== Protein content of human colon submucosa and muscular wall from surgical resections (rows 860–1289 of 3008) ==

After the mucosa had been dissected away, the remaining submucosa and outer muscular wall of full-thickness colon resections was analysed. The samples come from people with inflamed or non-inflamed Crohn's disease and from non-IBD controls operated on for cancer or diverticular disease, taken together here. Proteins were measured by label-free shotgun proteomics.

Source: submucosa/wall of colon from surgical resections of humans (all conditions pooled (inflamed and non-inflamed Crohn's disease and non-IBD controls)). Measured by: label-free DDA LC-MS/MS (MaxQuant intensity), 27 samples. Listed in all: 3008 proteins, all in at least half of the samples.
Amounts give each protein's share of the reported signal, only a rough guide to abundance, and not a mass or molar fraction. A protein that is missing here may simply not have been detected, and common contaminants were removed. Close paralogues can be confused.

  ATP5ME	45 ppm
  H1-3	45 ppm
  PSMC2	45 ppm
  ACLY	45 ppm
  RAB7A	45 ppm
  PYGM	45 ppm
  PTBP1	45 ppm
  DNM1L	44 ppm
  PTPN11	44 ppm
  ENTPD1	44 ppm
  IGLV1-51	44 ppm
  DBI	44 ppm
  ATP6V1A	44 ppm
  PBXIP1	44 ppm
  SF1	44 ppm
  DAG1	44 ppm
  PSMB9	44 ppm
  CALU	44 ppm
  ECI1	44 ppm
  TRIOBP	44 ppm
  NSF	44 ppm
  SLC16A1	44 ppm
  NES	44 ppm
  NARS1	44 ppm
  ITGB3	43 ppm
  RPS7	43 ppm
  C1S	43 ppm
  ATP5F1D	43 ppm
  SNCG	43 ppm
  NONO	43 ppm
  ARPC1B	43 ppm
  STOML2	43 ppm
  POSTN	43 ppm
  IST1	43 ppm
  MYH14	43 ppm
  OTUB1	42 ppm
  LAMP1	42 ppm
  PSMB8	42 ppm
  BICD1	42 ppm
  APOD	42 ppm
  MATR3	42 ppm
  PITPNB	42 ppm
  OLFML1	42 ppm
  SPTA1	42 ppm
  NDUFS3	42 ppm
  DYNLL2	42 ppm
  IGLV1-47	41 ppm
  RPS17	41 ppm
  RAC1/RAC3	41 ppm
  HAGH	41 ppm
  RPL22	41 ppm
  RPS6	41 ppm
  RAD23A	41 ppm
  DBN1	41 ppm
  GLRX	41 ppm
  ACSL1	41 ppm
  MYADM	41 ppm
  FYCO1	40 ppm
  CRIP2	40 ppm
  MZB1	40 ppm
  PRKACB	40 ppm
  CLIP1	40 ppm
  NACA	40 ppm
  PPP1R7	40 ppm
  GNG12	40 ppm
  CBR3	40 ppm
  UBE2M	40 ppm
  NDRG2	40 ppm
  LRRC47	40 ppm
  GSTK1	40 ppm
  CZIB	40 ppm
  IMPA1	40 ppm
  RPL3	39 ppm
  USO1	39 ppm
  CYFIP1	39 ppm
  PSMB6	39 ppm
  RAB5C	39 ppm
  SERPIND1	39 ppm
  HBE1	39 ppm
  ME2	39 ppm
  TPPP	39 ppm
  RPL8	38 ppm
  IGHV3-23/IGHV3-30	38 ppm
  RPS15A	38 ppm
  VCAN	38 ppm
  ABHD14B	38 ppm
  EHD4	38 ppm
  OPA1	38 ppm
  HLA-C	38 ppm
  BCAM	38 ppm
  STRAP	38 ppm
  EIF4B	38 ppm
  STAT3	38 ppm
  GSTM1	38 ppm
  EIF4G2	38 ppm
  PURA	38 ppm
  RUVBL2	37 ppm
  RPL26/RPL26L1	37 ppm
  RPL9	37 ppm
  C1QC	37 ppm
  CMPK1	37 ppm
  PRUNE2	37 ppm
  DYNLRB1	37 ppm
  CDC5L	37 ppm
  RPL10/RPL10L	37 ppm
  CCDC146	37 ppm
  RCN1	37 ppm
  PEPD	37 ppm
  NAXD	37 ppm
  ATP5MF	37 ppm
  C7	37 ppm
  ACADM	37 ppm
  CD5L	37 ppm
  PAICS	36 ppm
  ACP1	36 ppm
  IRGQ	36 ppm
  CHCHD3	36 ppm
  CD151	36 ppm
  SF3A1	36 ppm
  RPL27A	36 ppm
  CPPED1	36 ppm
  FNBP1	36 ppm
  IL16	36 ppm
  ARPC1A	36 ppm
  PAK2	36 ppm
  UBXN1	36 ppm
  HARS1	36 ppm
  NDRG1	35 ppm
  SEPTIN6	35 ppm
  APMAP	35 ppm
  C8A	35 ppm
  MT2A/MT1M/MT1X/…	35 ppm
  PACSIN3	35 ppm
  PDAP1	35 ppm
  AP2A2	35 ppm
  MRE11	34 ppm
  OLA1	34 ppm
  KRT18	34 ppm
  RPL4	34 ppm
  NUCB1	34 ppm
  NAMPT	34 ppm
  TMT1A	34 ppm
  UTRN	34 ppm
  CMBL	34 ppm
  NHERF1	34 ppm
  NDUFV1	34 ppm
  CUTA	34 ppm
  TWF2	34 ppm
  RPS11	34 ppm
  TLN2	34 ppm
  RANBP1	33 ppm
  PSMB5	33 ppm
  SNTB2	33 ppm
  TOR1AIP1	33 ppm
  TMSB4X	33 ppm
  HNRNPL	33 ppm
  RAB2A	33 ppm
  MACROH2A1	33 ppm
  YARS1	33 ppm
  GNG5	33 ppm
  EEF1B2	33 ppm
  GRB2	33 ppm
  C1QBP	33 ppm
  CPNE1	33 ppm
  FKBP4	33 ppm
  SMS	33 ppm
  HPRT1	32 ppm
  IGHV3-48	32 ppm
  LGALS4	32 ppm
  RBM12	32 ppm
  LMAN1	32 ppm
  PDCD5	32 ppm
  CAMK2D	32 ppm
  SLC25A11	32 ppm
  TARS1	32 ppm
  KHDRBS1	32 ppm
  RPL35	32 ppm
  COPB2	32 ppm
  APEX1	32 ppm
  ANPEP	32 ppm
  ARCN1	32 ppm
  PSMC6	32 ppm
  UQCRB	31 ppm
  SYPL1	31 ppm
  TSN	31 ppm
  PXN	31 ppm
  ANK2	31 ppm
  KLC1	31 ppm
  HNRNPF	31 ppm
  KARS1	31 ppm
  CSE1L	31 ppm
  CD163	31 ppm
  SLC25A12	31 ppm
  ACOT9	31 ppm
  FTO	31 ppm
  TJP1	31 ppm
  CARS1	30 ppm
  RAB8A	30 ppm
  COX6B1	30 ppm
  VDAC3	30 ppm
  LONP1	30 ppm
  PRTN3	30 ppm
  SERPINB9	30 ppm
  FKBP5	30 ppm
  NEDD8	30 ppm
  MTCH2	30 ppm
  TBCB	30 ppm
  PRNP	30 ppm
  ESYT2	30 ppm
  H1-10	30 ppm
  PAFAH1B1	30 ppm
  PTGIS	30 ppm
  GNA11	30 ppm
  UGDH	30 ppm
  ELOC	29 ppm
  ATP6V1B2	29 ppm
  MTPN	29 ppm
  COPS4	29 ppm
  DDB1	29 ppm
  NUCKS1	29 ppm
  NDUFA9	29 ppm
  G6PD	29 ppm
  SPCS2	29 ppm
  ISOC1	29 ppm
  TGOLN2	29 ppm
  EIF3L	29 ppm
  PSMC4	29 ppm
  AGK	29 ppm
  TUBA4A	29 ppm
  CD47	29 ppm
  RPS13	29 ppm
  NAXE	29 ppm
  PDCD6	29 ppm
  PAWR	29 ppm
  TWF1	29 ppm
  HMGN1	29 ppm
  AEBP1	29 ppm
  PFKL	28 ppm
  PTGR1	28 ppm
  CPT1A	28 ppm
  VAPA	28 ppm
  FARSB	28 ppm
  LEMD2	28 ppm
  PFN2	28 ppm
  GSS	28 ppm
  THBS1	28 ppm
  PPP3R1	28 ppm
  GPX4	28 ppm
  STT3A	28 ppm
  SSBP1	28 ppm
  UBE2K	28 ppm
  LNPK	28 ppm
  DDX19A	28 ppm
  IGHV3-7	28 ppm
  NDUFA5	27 ppm
  DPP3	27 ppm
  DAD1	27 ppm
  GGT5	27 ppm
  IGKV1D-12	27 ppm
  PCOLCE	27 ppm
  CC2D1A	27 ppm
  SFXN3	27 ppm
  GLG1	27 ppm
  ALDH1A3	27 ppm
  VPS26A	27 ppm
  PFDN2	27 ppm
  REXO2	27 ppm
  TMED9	27 ppm
  CDS2	27 ppm
  FLOT1	27 ppm
  IPO7	27 ppm
  SNX3	27 ppm
  VWF	27 ppm
  RTRAF	27 ppm
  AHCYL1	27 ppm
  ELAVL1	26 ppm
  C1R	26 ppm
  LHPP	26 ppm
  KRT20	26 ppm
  SRRT	26 ppm
  QDPR	26 ppm
  NASP	26 ppm
  EIF4E	26 ppm
  GPS1	26 ppm
  RUVBL1	26 ppm
  FAM114A1	26 ppm
  PAFAH1B2	26 ppm
  DLAT	26 ppm
  NID2	26 ppm
  SRSF1	26 ppm
  APEH	26 ppm
  TMX1	26 ppm
  CHMP4B	26 ppm
  RALY	26 ppm
  IARS2	26 ppm
  EPS15L1	26 ppm
  S100A16	26 ppm
  ERLIN2	26 ppm
  IQGAP2	26 ppm
  NAPRT	26 ppm
  MARCKSL1	25 ppm
  RPL28	25 ppm
  FEN1	25 ppm
  KPNA4	25 ppm
  EMD	25 ppm
  ARL8B	25 ppm
  DNAJC8	25 ppm
  MAT2A	25 ppm
  SNRPD3	25 ppm
  ARRB1	25 ppm
  DNPH1	25 ppm
  RTN1	25 ppm
  HSD17B4	25 ppm
  BST2	25 ppm
  EIF4A3	25 ppm
  DNMBP	25 ppm
  USP7	25 ppm
  TMOD1	25 ppm
  CCS	25 ppm
  CTSZ	25 ppm
  SUN2	25 ppm
  ETHE1	25 ppm
  PSMB3	24 ppm
  ATP5MK	24 ppm
  FABP3	24 ppm
  SPR	24 ppm
  RALA	24 ppm
  HEBP1	24 ppm
  SNX5	24 ppm
  IFI16	24 ppm
  TNPO1	24 ppm
  RDX	24 ppm
  GLRX3	24 ppm
  PRKG1	24 ppm
  STT3B	24 ppm
  CD14	24 ppm
  COQ9	24 ppm
  RPL14	24 ppm
  SNRPD2	24 ppm
  CTTN	24 ppm
  PIGR	24 ppm
  EVL	24 ppm
  SLC25A1	24 ppm
  SEC13	24 ppm
  PSMD11	24 ppm
  ROCK2	23 ppm
  COPG1	23 ppm
  NDUFA8	23 ppm
  NANS	23 ppm
  PSMD5	23 ppm
  HLA-DRB1	23 ppm
  SARNP	23 ppm
  NDUFB10	23 ppm
  UBE2V1	23 ppm
  AP2M1	23 ppm
  GIMAP4	23 ppm
  SH3GL1	23 ppm
  ERH	23 ppm
  PPP3CA	23 ppm
  PRPS1	23 ppm
  USP9X	23 ppm
  PEF1	23 ppm
  KLKB1	23 ppm
  EPPK1	23 ppm
  CD109	23 ppm
  SSR1	23 ppm
  CLCA1	23 ppm
  CTNNB1	23 ppm
  SPAG9	23 ppm
  CCAR2	23 ppm
  CISD1	23 ppm
  SF3B2	23 ppm
  NIPSNAP3A	23 ppm
  SSH3	22 ppm
  U2AF2	22 ppm
  UQCRQ	22 ppm
  GLS	22 ppm
  RPL30	22 ppm
  DNAJA2	22 ppm
  CYRIB	22 ppm
  PICALM	22 ppm
  PSMD1	22 ppm
  TNKS1BP1	22 ppm
  NEGR1	22 ppm
  UBQLN1	22 ppm
  CISD2	22 ppm
  AGL	22 ppm
  RPS27	22 ppm
  EIF3H	22 ppm
  PRKAR2B	22 ppm
  NAPA	22 ppm
  VPS4B	22 ppm
  ADIRF	22 ppm
  PCCA	22 ppm
  VPS13C	22 ppm
  EIF3E	22 ppm
  HSD17B12	22 ppm
  NOP58	22 ppm
  MUC2	22 ppm
  SEC24C	22 ppm
  DCTN3	22 ppm
  APOL2	22 ppm
  PSMB10	22 ppm
  GET3	22 ppm
  FKBP2	21 ppm
  ABI3BP	21 ppm
  C11orf54	21 ppm
  GARS1	21 ppm
  ATP1A2	21 ppm
  LSAMP	21 ppm
  RPL17	21 ppm
  NUDT5	21 ppm
  ITPR1	21 ppm
  FAM120A	21 ppm
  RGS10	21 ppm
  BZW1	21 ppm
  ECHDC1	21 ppm
  UGGT1	21 ppm
  PSMD13	21 ppm
  NXN	21 ppm
  PTPRF	21 ppm
  IFI30	21 ppm
  CNPY2	21 ppm
  PCCB	21 ppm
  SEPTIN10	21 ppm
  SH3GLB1	21 ppm
  CYBRD1	21 ppm
  ANP32B	21 ppm
  ADSL	21 ppm
  FERMT3	21 ppm